# Homo sapiens A8K4U4 (Striatin-interacting protein 1)

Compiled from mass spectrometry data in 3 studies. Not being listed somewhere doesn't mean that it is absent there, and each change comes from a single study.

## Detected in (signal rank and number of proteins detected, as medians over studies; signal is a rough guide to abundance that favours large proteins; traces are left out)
- gingival fibroblasts (Homo sapiens with Human alphaherpesvirus 1) | #1800 of 5200 (1 study)
- coronary artery smooth muscle cells | #2300 of 4000 (1 study)
- T24 cells | #3400 of 5700 (1 study)